Homo sapiens A8K6T3 – cDNA FLJ78674, highly similar to Homo sapiens desmocollin type 4

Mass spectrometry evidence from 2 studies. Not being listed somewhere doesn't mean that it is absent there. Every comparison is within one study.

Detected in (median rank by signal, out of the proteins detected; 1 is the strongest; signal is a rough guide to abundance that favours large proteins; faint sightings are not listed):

craniopharyngioma; rank 2300 of 5300 (1 study)

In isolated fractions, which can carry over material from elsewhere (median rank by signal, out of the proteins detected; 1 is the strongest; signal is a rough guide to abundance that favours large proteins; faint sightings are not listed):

HaCaT cells, culture medium; rank 20 of 1100 (1 study)
A431 cells, culture medium; rank 82 of 1100 (1 study)